Interferon-gamma for 24 hours versus untreated in human NCI-H1944 lung adenocarcinoma cells with PTP4A1 silenced (1 to 185 of 742)

NCI-H1944 lung adenocarcinoma cells were transfected with an siRNA against PTP4A1, a farnesylated phosphatase proposed to regulate interferon signalling. They were then exposed to 10 ng/ml interferon-gamma (IFN-γ) for 24 hours and compared with knockdown cells that received no IFN-γ. IFN-γ activates STAT1 and IRF1 to induce interferon-stimulated genes.

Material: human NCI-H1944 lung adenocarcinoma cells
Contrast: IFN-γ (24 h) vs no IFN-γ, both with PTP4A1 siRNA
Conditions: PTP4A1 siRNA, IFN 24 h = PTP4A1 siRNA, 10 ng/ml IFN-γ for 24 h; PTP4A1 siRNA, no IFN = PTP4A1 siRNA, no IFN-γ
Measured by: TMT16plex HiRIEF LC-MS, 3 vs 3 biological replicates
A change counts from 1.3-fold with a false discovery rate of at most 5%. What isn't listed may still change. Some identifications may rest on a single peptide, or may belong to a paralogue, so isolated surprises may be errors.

Of 9965 proteins compared, 266 were higher and 476 lower in “PTP4A1 siRNA, IFN 24 h” than in “PTP4A1 siRNA, no IFN”.

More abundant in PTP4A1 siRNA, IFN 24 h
{"Symbol": "NEXN", "Protein id": "Q0ZGT2", "Description": "Nexilin", "Fold change": "5.9×"}
{"Symbol": "GBP4", "Protein id": "Q96PP9", "Description": "Guanylate-binding protein 4", "Fold change": "5.5×"}
{"Symbol": "CD74", "Protein id": "P04233", "Description": "HLA class II histocompatibility antigen gamma chain", "Fold change": "5×"}
{"Symbol": "GBP7", "Protein id": "Q8N8V2", "Description": "Guanylate-binding protein 7", "Fold change": "4.6×"}
{"Symbol": "GBP5", "Protein id": "Q96PP8", "Description": "Guanylate-binding protein 5", "Fold change": "4.6×"}
{"Symbol": "GBP1", "Protein id": "P32455", "Description": "Guanylate-binding protein 1", "Fold change": "4.4×"}
{"Symbol": "PARP3", "Protein id": "Q9Y6F1", "Description": "Protein mono-ADP-ribosyltransferase PARP3", "Fold change": "4.4×"}
{"Symbol": "CXCL10", "Protein id": "P02778", "Description": "C-X-C motif chemokine 10", "Fold change": "4.4×"}
{"Symbol": "IRF1", "Protein id": "P10914", "Description": "Interferon regulatory factor 1", "Fold change": "4.3×"}
{"Symbol": "IDO1", "Protein id": "P14902", "Description": "Indoleamine 2,3-dioxygenase 1", "Fold change": "4.2×"}
{"Symbol": "SLC15A3", "Protein id": "Q8IY34", "Description": "Solute carrier family 15 member 3", "Fold change": "4×"}
{"Symbol": "BATF2", "Protein id": "Q8N1L9", "Description": "Basic leucine zipper transcriptional factor ATF-like 2", "Fold change": "3.8×"}
{"Symbol": "UBE2L6", "Protein id": "O14933", "Description": "Ubiquitin/ISG15-conjugating enzyme E2 L6", "Fold change": "3.3×"}
{"Symbol": "HAPLN3", "Protein id": "Q96S86", "Description": "Hyaluronan and proteoglycan link protein 3", "Fold change": "3.3×"}
{"Symbol": "ASPHD2", "Protein id": "Q6ICH7", "Description": "Aspartate beta-hydroxylase domain-containing protein 2", "Fold change": "3.3×"}
{"Symbol": "TRIM22", "Protein id": "Q8IYM9", "Description": "E3 ubiquitin-protein ligase TRIM22", "Fold change": "3.3×"}
{"Symbol": "CD274", "Protein id": "Q9NZQ7", "Description": "Programmed cell death 1 ligand 1", "Fold change": "3.2×"}
{"Symbol": "CMPK2", "Protein id": "Q5EBM0", "Description": "UMP-CMP kinase 2, mitochondrial", "Fold change": "3.1×"}
{"Symbol": "ATF4", "Protein id": "P18848", "Description": "Cyclic AMP-dependent transcription factor ATF-4", "Fold change": "3.1×"}
{"Symbol": "TAP1", "Protein id": "Q03518", "Description": "Antigen peptide transporter 1", "Fold change": "3.1×"}
{"Symbol": "HLA-DRA", "Protein id": "P01903", "Description": "HLA class II histocompatibility antigen, DR alpha chain", "Fold change": "3×"}
{"Symbol": "ETV7", "Protein id": "Q9Y603", "Description": "Transcription factor ETV7", "Fold change": "3×"}
{"Symbol": "SERPING1", "Protein id": "P05155", "Description": "Plasma protease C1 inhibitor", "Fold change": "3×"}
{"Symbol": "GIMAP2", "Protein id": "Q9UG22", "Description": "GTPase IMAP family member 2", "Fold change": "3×"}
{"Symbol": "GBP3", "Protein id": "Q9H0R5", "Description": "Guanylate-binding protein 3", "Fold change": "2.9×"}
{"Symbol": "CLCNKB", "Protein id": "P51801", "Description": "Chloride channel protein ClC-Kb", "Fold change": "2.9×"}
{"Symbol": "HLA-F", "Protein id": "P30511", "Description": "HLA class I histocompatibility antigen, alpha chain F", "Fold change": "2.9×"}
{"Symbol": "TRIB3", "Protein id": "Q96RU7", "Description": "Tribbles homolog 3", "Fold change": "2.9×"}
{"Symbol": "CLIC2", "Protein id": "O15247", "Description": "Chloride intracellular channel protein 2", "Fold change": "2.8×"}
{"Symbol": "HLA-E", "Protein id": "P13747", "Description": "HLA class I histocompatibility antigen, alpha chain E", "Fold change": "2.8×"}
{"Symbol": "APOL1", "Protein id": "O14791", "Description": "Apolipoprotein L1", "Fold change": "2.8×"}
{"Symbol": "OAS2", "Protein id": "P29728", "Description": "2'-5'-oligoadenylate synthase 2", "Fold change": "2.7×"}
{"Symbol": "GBP2", "Protein id": "P32456", "Description": "Guanylate-binding protein 2", "Fold change": "2.7×"}
{"Symbol": "LGALS9", "Protein id": "O00182", "Description": "Galectin-9", "Fold change": "2.7×"}
{"Symbol": "GABRD", "Protein id": "O14764", "Description": "Gamma-aminobutyric acid receptor subunit delta", "Fold change": "2.7×"}
{"Symbol": "PSMB10", "Protein id": "P40306", "Description": "Proteasome subunit beta type-10", "Fold change": "2.6×"}
{"Symbol": "TRAFD1", "Protein id": "O14545", "Description": "TRAF-type zinc finger domain-containing protein 1", "Fold change": "2.6×"}
{"Symbol": "ISG20", "Protein id": "Q96AZ6", "Description": "Interferon-stimulated gene 20 kDa protein", "Fold change": "2.6×"}
{"Symbol": "SAMHD1", "Protein id": "Q9Y3Z3", "Description": "Deoxynucleoside triphosphate triphosphohydrolase SAMHD1", "Fold change": "2.6×"}
{"Symbol": "CTSS", "Protein id": "P25774", "Description": "Cathepsin S", "Fold change": "2.6×"}
{"Symbol": "RNF213", "Protein id": "Q63HN8", "Description": "E3 ubiquitin-protein ligase RNF213", "Fold change": "2.6×"}
{"Symbol": "UBD", "Protein id": "O15205", "Description": "Ubiquitin D", "Fold change": "2.5×"}
{"Symbol": "VCAM1", "Protein id": "P19320", "Description": "Vascular cell adhesion protein 1", "Fold change": "2.5×"}
{"Symbol": "APOL2", "Protein id": "Q9BQE5", "Description": "Apolipoprotein L2", "Fold change": "2.5×"}
{"Symbol": "WARS1", "Protein id": "P23381", "Description": "Tryptophan--tRNA ligase, cytoplasmic", "Fold change": "2.5×"}
{"Symbol": "BTN3A3", "Protein id": "O00478", "Description": "Butyrophilin subfamily 3 member A3", "Fold change": "2.5×"}
{"Symbol": "PPP1R15A", "Protein id": "O75807", "Description": "Protein phosphatase 1 regulatory subunit 15A", "Fold change": "2.4×"}
{"Symbol": "HIPK4", "Protein id": "Q8NE63", "Description": "Homeodomain-interacting protein kinase 4", "Fold change": "2.4×"}
{"Symbol": "SAMD9L", "Protein id": "Q8IVG5", "Description": "Sterile alpha motif domain-containing protein 9-like", "Fold change": "2.4×"}
{"Symbol": "IFIH1", "Protein id": "Q9BYX4", "Description": "Interferon-induced helicase C domain-containing protein 1", "Fold change": "2.4×"}
{"Symbol": "STAT2", "Protein id": "P52630", "Description": "Signal transducer and activator of transcription 2", "Fold change": "2.3×"}
{"Symbol": "LAP3", "Protein id": "P28838", "Description": "Cytosol aminopeptidase", "Fold change": "2.3×"}
{"Symbol": "IFIT3", "Protein id": "O14879", "Description": "Interferon-induced protein with tetratricopeptide repeats 3", "Fold change": "2.3×"}
{"Symbol": "SP110", "Protein id": "Q9HB58", "Description": "Sp110 nuclear body protein", "Fold change": "2.3×"}
{"Symbol": "WDR25", "Protein id": "Q64LD2", "Description": "WD repeat-containing protein 25", "Fold change": "2.3×"}
{"Symbol": "TTLL6", "Protein id": "Q8N841", "Description": "Tubulin polyglutamylase TTLL6", "Fold change": "2.3×"}
{"Symbol": "MTTP", "Protein id": "P55157", "Description": "Microsomal triglyceride transfer protein large subunit", "Fold change": "2.2×"}
{"Symbol": "XAF1", "Protein id": "Q6GPH4", "Description": "XIAP-associated factor 1", "Fold change": "2.2×"}
{"Symbol": "HLA-G", "Protein id": "P17693", "Description": "HLA class I histocompatibility antigen, alpha chain G", "Fold change": "2.2×"}
{"Symbol": "PLA2G2A", "Protein id": "P14555", "Description": "Phospholipase A2, membrane associated", "Fold change": "2.2×"}
{"Symbol": "CD38", "Protein id": "P28907", "Description": "ADP-ribosyl cyclase/cyclic ADP-ribose hydrolase 1", "Fold change": "2.2×"}
{"Symbol": "DPYD", "Protein id": "Q12882", "Description": "Dihydropyrimidine dehydrogenase [NADP(+)]", "Fold change": "2.2×"}
{"Symbol": "PIGR", "Protein id": "P01833", "Description": "Polymeric immunoglobulin receptor", "Fold change": "2.2×"}
{"Symbol": "GBP6", "Protein id": "Q6ZN66", "Description": "Guanylate-binding protein 6", "Fold change": "2.2×"}
{"Symbol": "IL32", "Protein id": "P24001", "Description": "Interleukin-32", "Fold change": "2.2×"}
{"Symbol": "TAP2", "Protein id": "Q03519", "Description": "Antigen peptide transporter 2", "Fold change": "2.2×"}
{"Symbol": "GSDMB", "Protein id": "Q8TAX9", "Description": "Gasdermin-B", "Fold change": "2.1×"}
{"Symbol": "C2", "Protein id": "P06681", "Description": "Complement C2", "Fold change": "2.1×"}
{"Symbol": "IFI44L", "Protein id": "Q53G44", "Description": "Interferon-induced protein 44-like", "Fold change": "2.1×"}
{"Symbol": "ATF3", "Protein id": "P18847", "Description": "Cyclic AMP-dependent transcription factor ATF-3", "Fold change": "2.1×"}
{"Symbol": "RNASE11", "Protein id": "Q8TAA1", "Description": "Putative inactive ribonuclease 11", "Fold change": "2.1×"}
{"Symbol": "PSMB9", "Protein id": "P28065", "Description": "Proteasome subunit beta type-9", "Fold change": "2×"}
{"Symbol": "IFI16", "Protein id": "Q16666", "Description": "Gamma-interferon-inducible protein 16", "Fold change": "2×"}
{"Symbol": "MX1", "Protein id": "P20591", "Description": "Interferon-induced GTP-binding protein Mx1", "Fold change": "2×"}
{"Symbol": "TLR3", "Protein id": "O15455", "Description": "Toll-like receptor 3", "Fold change": "2×"}
{"Symbol": "LZTS1", "Protein id": "Q9Y250", "Description": "Leucine zipper putative tumor suppressor 1", "Fold change": "2×"}
{"Symbol": "NLRC5", "Protein id": "Q86WI3", "Description": "Protein NLRC5", "Fold change": "2×"}
{"Symbol": "PML", "Protein id": "P29590", "Description": "Protein PML", "Fold change": "2×"}
{"Symbol": "MX2", "Protein id": "P20592", "Description": "Interferon-induced GTP-binding protein Mx2", "Fold change": "2×"}
{"Symbol": "APOL3", "Protein id": "O95236", "Description": "Apolipoprotein L3", "Fold change": "2×"}
{"Symbol": "LRRK2", "Protein id": "Q5S007", "Description": "Leucine-rich repeat serine/threonine-protein kinase 2", "Fold change": "2×"}
{"Symbol": "EPSTI1", "Protein id": "Q96J88", "Description": "Epithelial-stromal interaction protein 1", "Fold change": "2×"}
{"Symbol": "NEDD9", "Protein id": "Q14511", "Description": "Enhancer of filamentation 1", "Fold change": "2×"}
{"Symbol": "TAPBPL", "Protein id": "Q9BX59", "Description": "Tapasin-related protein", "Fold change": "1.9×"}
{"Symbol": "SP100", "Protein id": "P23497", "Description": "Nuclear autoantigen Sp-100", "Fold change": "1.9×"}
{"Symbol": "TRIM31", "Protein id": "Q9BZY9", "Description": "E3 ubiquitin-protein ligase TRIM31", "Fold change": "1.9×"}
{"Symbol": "STAT1", "Protein id": "P42224", "Description": "Signal transducer and activator of transcription 1-alpha/beta", "Fold change": "1.9×"}
{"Symbol": "FYB1", "Protein id": "O15117", "Description": "FYN-binding protein 1", "Fold change": "1.9×"}
{"Symbol": "ANKRD22", "Protein id": "Q5VYY1", "Description": "Ankyrin repeat domain-containing protein 22", "Fold change": "1.9×"}
{"Symbol": "IFIT5", "Protein id": "Q13325", "Description": "Interferon-induced protein with tetratricopeptide repeats 5", "Fold change": "1.9×"}
{"Symbol": "CEACAM1", "Protein id": "P13688", "Description": "Cell adhesion molecule CEACAM1", "Fold change": "1.9×"}
{"Symbol": "APOL6", "Protein id": "Q9BWW8", "Description": "Apolipoprotein L6", "Fold change": "1.9×"}
{"Symbol": "ICAM1", "Protein id": "P05362", "Description": "Intercellular adhesion molecule 1", "Fold change": "1.8×"}

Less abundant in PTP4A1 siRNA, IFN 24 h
{"Gene name": "ODC1", "Protein id": "P11926", "Description": "Ornithine decarboxylase", "Fold change": "3.2×"}
{"Gene name": "CCND3", "Protein id": "P30281", "Description": "G1/S-specific cyclin-D3", "Fold change": "3.2×"}
{"Gene name": "ORMDL3", "Protein id": "Q8N138", "Description": "ORM1-like protein 3", "Fold change": "2.7×"}
{"Gene name": "CDCA7", "Protein id": "Q9BWT1", "Description": "Cell division cycle-associated protein 7", "Fold change": "2.6×"}
{"Gene name": "FSTL1", "Protein id": "Q12841", "Description": "Follistatin-related protein 1", "Fold change": "2.6×"}
{"Gene name": "VWA1", "Protein id": "Q6PCB0", "Description": "von Willebrand factor A domain-containing protein 1", "Fold change": "2.6×"}
{"Gene name": "LRG1", "Protein id": "P02750", "Description": "Leucine-rich alpha-2-glycoprotein", "Fold change": "2.6×"}
{"Gene name": "PSRC1", "Protein id": "Q6PGN9", "Description": "Proline/serine-rich coiled-coil protein 1", "Fold change": "2.6×"}
{"Gene name": "IL1R2", "Protein id": "P27930", "Description": "Interleukin-1 receptor type 2", "Fold change": "2.5×"}
{"Gene name": "MRFAP1L1", "Protein id": "Q96HT8", "Description": "MORF4 family-associated protein 1-like 1", "Fold change": "2.4×"}
{"Gene name": "PRAME", "Protein id": "P78395", "Description": "Melanoma antigen preferentially expressed in tumors", "Fold change": "2.4×"}
{"Gene name": "ADGRG1", "Protein id": "Q9Y653", "Description": "Adhesion G-protein coupled receptor G1", "Fold change": "2.4×"}
{"Gene name": "FAM83A", "Protein id": "Q86UY5", "Description": "Protein FAM83A", "Fold change": "2.2×"}
{"Gene name": "MMP15", "Protein id": "P51511", "Description": "Matrix metalloproteinase-15", "Fold change": "2.1×"}
{"Gene name": "SIVA1", "Protein id": "O15304", "Description": "Apoptosis regulatory protein Siva", "Fold change": "2.1×"}
{"Gene name": "FGFBP1", "Protein id": "Q14512", "Description": "Fibroblast growth factor-binding protein 1", "Fold change": "2.1×"}
{"Gene name": "EIF4E1B", "Protein id": "A6NMX2", "Description": "Eukaryotic translation initiation factor 4E type 1B", "Fold change": "2.1×"}
{"Gene name": "CDKN1A", "Protein id": "P38936", "Description": "Cyclin-dependent kinase inhibitor 1", "Fold change": "2.1×"}
{"Gene name": "MRFAP1", "Protein id": "Q9Y605", "Description": "MORF4 family-associated protein 1", "Fold change": "2.1×"}
{"Gene name": "COL1A2", "Protein id": "P08123", "Description": "Collagen alpha-2(I) chain", "Fold change": "2×"}
{"Gene name": "CERK", "Protein id": "Q8TCT0", "Description": "Ceramide kinase", "Fold change": "2×"}
{"Gene name": "SCEL", "Protein id": "O95171", "Description": "Sciellin", "Fold change": "2×"}
{"Gene name": "SPX", "Protein id": "Q9BT56", "Description": "Spexin", "Fold change": "2×"}
{"Gene name": "UBE2C", "Protein id": "O00762", "Description": "Ubiquitin-conjugating enzyme E2 C", "Fold change": "2×"}
{"Gene name": "CREB3L2", "Protein id": "Q70SY1", "Description": "Cyclic AMP-responsive element-binding protein 3-like protein 2", "Fold change": "2×"}
{"Gene name": "SPON1", "Protein id": "Q9HCB6", "Description": "Spondin-1", "Fold change": "2×"}
{"Gene name": "LBP", "Protein id": "P18428", "Description": "Lipopolysaccharide-binding protein", "Fold change": "2×"}
{"Gene name": "KIF20A", "Protein id": "O95235", "Description": "Kinesin-like protein KIF20A", "Fold change": "2×"}
{"Gene name": "UBL3", "Protein id": "O95164", "Description": "Ubiquitin-like protein 3", "Fold change": "2×"}
{"Gene name": "HOXB7", "Protein id": "P09629", "Description": "Homeobox protein Hox-B7", "Fold change": "2×"}
{"Gene name": "GJB1", "Protein id": "P08034", "Description": "Gap junction beta-1 protein", "Fold change": "2×"}
{"Gene name": "MPZL3", "Protein id": "Q6UWV2", "Description": "Myelin protein zero-like protein 3", "Fold change": "2×"}
{"Gene name": "FGFR1", "Protein id": "P11362", "Description": "Fibroblast growth factor receptor 1", "Fold change": "2×"}
{"Gene name": "TRNP1", "Protein id": "Q6NT89", "Description": "TMF-regulated nuclear protein 1", "Fold change": "1.9×"}
{"Gene name": "CFAP100", "Protein id": "Q494V2", "Description": "Cilia- and flagella-associated protein 100", "Fold change": "1.9×"}
{"Gene name": "TIMP1", "Protein id": "P01033", "Description": "Metalloproteinase inhibitor 1", "Fold change": "1.9×"}
{"Gene name": "PAQR7", "Protein id": "Q86WK9", "Description": "Membrane progestin receptor alpha", "Fold change": "1.9×"}
{"Gene name": "ACTRT2", "Protein id": "Q8TDY3", "Description": "Actin-related protein T2", "Fold change": "1.9×"}
{"Gene name": "SMTN", "Protein id": "P53814", "Description": "Smoothelin", "Fold change": "1.9×"}
{"Gene name": "SDC4", "Protein id": "P31431", "Description": "Syndecan-4", "Fold change": "1.9×"}
{"Gene name": "CKS2", "Protein id": "P33552", "Description": "Cyclin-dependent kinases regulatory subunit 2", "Fold change": "1.9×"}
{"Gene name": "CDC20", "Protein id": "Q12834", "Description": "Cell division cycle protein 20 homolog", "Fold change": "1.9×"}
{"Gene name": "TBC1D9", "Protein id": "Q6ZT07", "Description": "TBC1 domain family member 9", "Fold change": "1.9×"}
{"Gene name": "USP1", "Protein id": "O94782", "Description": "Ubiquitin carboxyl-terminal hydrolase 1", "Fold change": "1.9×"}
{"Gene name": "CDC25B", "Protein id": "P30305", "Description": "M-phase inducer phosphatase 2", "Fold change": "1.9×"}
{"Gene name": "GAL3ST1", "Protein id": "Q99999", "Description": "Galactosylceramide sulfotransferase", "Fold change": "1.9×"}
{"Gene name": "OLFM1", "Protein id": "Q99784", "Description": "Noelin", "Fold change": "1.9×"}
{"Gene name": "SERPINF1", "Protein id": "P36955", "Description": "Pigment epithelium-derived factor", "Fold change": "1.9×"}
{"Gene name": "G2E3", "Protein id": "Q7L622", "Description": "G2/M phase-specific E3 ubiquitin-protein ligase", "Fold change": "1.8×"}
{"Gene name": "PLK1", "Protein id": "P53350", "Description": "Serine/threonine-protein kinase PLK1", "Fold change": "1.8×"}
{"Gene name": "OR10X1", "Protein id": "Q8NGY0", "Description": "Olfactory receptor 10X1", "Fold change": "1.8×"}
{"Gene name": "PRR11", "Protein id": "Q96HE9", "Description": "Proline-rich protein 11", "Fold change": "1.8×"}
{"Gene name": "VDR", "Protein id": "P11473", "Description": "Vitamin D3 receptor", "Fold change": "1.8×"}
{"Gene name": "KMT5A", "Protein id": "Q9NQR1", "Description": "N-lysine methyltransferase KMT5A", "Fold change": "1.8×"}
{"Gene name": "C1orf43", "Protein id": "Q9BWL3", "Description": "Protein C1orf43", "Fold change": "1.8×"}
{"Gene name": "CCL5", "Protein id": "P13501", "Description": "C-C motif chemokine 5", "Fold change": "1.8×"}
{"Gene name": "GPSM2", "Protein id": "P81274", "Description": "G-protein-signaling modulator 2", "Fold change": "1.8×"}
{"Gene name": "SPP1", "Protein id": "P10451", "Description": "Osteopontin", "Fold change": "1.8×"}
{"Gene name": "MAGED1", "Protein id": "Q9Y5V3", "Description": "Melanoma-associated antigen D1", "Fold change": "1.8×"}
{"Gene name": "LAMB3", "Protein id": "Q13751", "Description": "Laminin subunit beta-3", "Fold change": "1.8×"}
{"Gene name": "NUAK1", "Protein id": "O60285", "Description": "NUAK family SNF1-like kinase 1", "Fold change": "1.8×"}
{"Gene name": "EPHA1", "Protein id": "P21709", "Description": "Ephrin type-A receptor 1", "Fold change": "1.8×"}
{"Gene name": "PPARGC1A", "Protein id": "Q9UBK2", "Description": "Peroxisome proliferator-activated receptor gamma coactivator 1-alpha", "Fold change": "1.8×"}
{"Gene name": "DEPDC1", "Protein id": "Q5TB30", "Description": "DEP domain-containing protein 1A", "Fold change": "1.8×"}
{"Gene name": "NEK2", "Protein id": "P51955", "Description": "Serine/threonine-protein kinase Nek2", "Fold change": "1.7×"}
{"Gene name": "NCF2", "Protein id": "P19878", "Description": "Neutrophil cytosol factor 2", "Fold change": "1.7×"}
{"Gene name": "CDC6", "Protein id": "Q99741", "Description": "Cell division control protein 6 homolog", "Fold change": "1.7×"}
{"Gene name": "CYP26B1", "Protein id": "Q9NR63", "Description": "Cytochrome P450 26B1", "Fold change": "1.7×"}
{"Gene name": "ADAMTS9", "Protein id": "Q9P2N4", "Description": "A disintegrin and metalloproteinase with thrombospondin motifs 9", "Fold change": "1.7×"}
{"Gene name": "SLC47A2", "Protein id": "Q86VL8", "Description": "Multidrug and toxin extrusion protein 2", "Fold change": "1.7×"}
{"Gene name": "GTSE1", "Protein id": "Q9NYZ3", "Description": "G2 and S phase-expressed protein 1", "Fold change": "1.7×"}
{"Gene name": "BIRC5", "Protein id": "O15392", "Description": "Baculoviral IAP repeat-containing protein 5", "Fold change": "1.7×"}
{"Gene name": "BHLHE40", "Protein id": "O14503", "Description": "Class E basic helix-loop-helix protein 40", "Fold change": "1.7×"}
{"Gene name": "SYDE1", "Protein id": "Q6ZW31", "Description": "Rho GTPase-activating protein SYDE1", "Fold change": "1.7×"}
{"Gene name": "PRR5L", "Protein id": "Q6MZQ0", "Description": "Proline-rich protein 5-like", "Fold change": "1.7×"}
{"Gene name": "SPINT2", "Protein id": "O43291", "Description": "Kunitz-type protease inhibitor 2", "Fold change": "1.7×"}
{"Gene name": "FGL1", "Protein id": "Q08830", "Description": "Fibrinogen-like protein 1", "Fold change": "1.7×"}
{"Gene name": "TCEAL9", "Protein id": "Q9UHQ7", "Description": "Transcription elongation factor A protein-like 9", "Fold change": "1.7×"}
{"Gene name": "HYLS1", "Protein id": "Q96M11", "Description": "Centriolar and ciliogenesis-associated protein HYLS1", "Fold change": "1.7×"}
{"Gene name": "ULBP2", "Protein id": "Q9BZM5", "Description": "UL16-binding protein 2", "Fold change": "1.7×"}
{"Gene name": "DACT2", "Protein id": "Q5SW24", "Description": "Dapper homolog 2", "Fold change": "1.7×"}
{"Gene name": "UBE2T", "Protein id": "Q9NPD8", "Description": "Ubiquitin-conjugating enzyme E2 T", "Fold change": "1.7×"}
{"Gene name": "SERF2", "Protein id": "P84101", "Description": "Small EDRK-rich factor 2", "Fold change": "1.7×"}
{"Gene name": "THBS4", "Protein id": "P35443", "Description": "Thrombospondin-4", "Fold change": "1.7×"}
{"Gene name": "CCND1", "Protein id": "P24385", "Description": "G1/S-specific cyclin-D1", "Fold change": "1.7×"}
{"Gene name": "TIMP2", "Protein id": "P16035", "Description": "Metalloproteinase inhibitor 2", "Fold change": "1.7×"}
{"Gene name": "NPDC1", "Protein id": "Q9NQX5", "Description": "Neural proliferation differentiation and control protein 1", "Fold change": "1.7×"}
{"Gene name": "IFNAR1", "Protein id": "P17181", "Description": "Interferon alpha/beta receptor 1", "Fold change": "1.7×"}
{"Gene name": "SPA17", "Protein id": "Q15506", "Description": "Sperm surface protein Sp17", "Fold change": "1.7×"}
{"Gene name": "NETO2", "Protein id": "Q8NC67", "Description": "Neuropilin and tolloid-like protein 2", "Fold change": "1.7×"}
{"Gene name": "FGFR3", "Protein id": "P22607", "Description": "Fibroblast growth factor receptor 3", "Fold change": "1.7×"}
{"Gene name": "ANKRD46", "Protein id": "Q86W74", "Description": "Ankyrin repeat domain-containing protein 46", "Fold change": "1.7×"}

Increases include guanylate-binding proteins, IRF1, BATF2, IDO1, CXCL10, PD-L1 (CD274) and HLA-DRA. Cyclin D3 (CCND3) and ornithine decarboxylase (ODC1) are among the largest decreases.